Title: Tubulin-specific chaperone cofactor E-like protein (coel-1), Caenorhabditis elegans

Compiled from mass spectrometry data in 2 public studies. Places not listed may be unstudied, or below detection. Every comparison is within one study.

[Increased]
* whole L1 larvae of Caenorhabditis elegans (wild type N2); UV-B (60 mJ/cm2, 6 h) vs mock treatment: 3.6-fold (n=5)
* whole L1 larvae of Caenorhabditis elegans lin-52(n771) mutants; UV-B (60 mJ/cm2, 6 h) vs mock treatment: 4-fold (n=5)
* whole wild-type Caenorhabditis elegans worms grown on E. coli; metformin (100 mM) vs untreated, in wild-type worms: 1.8-fold (n=3)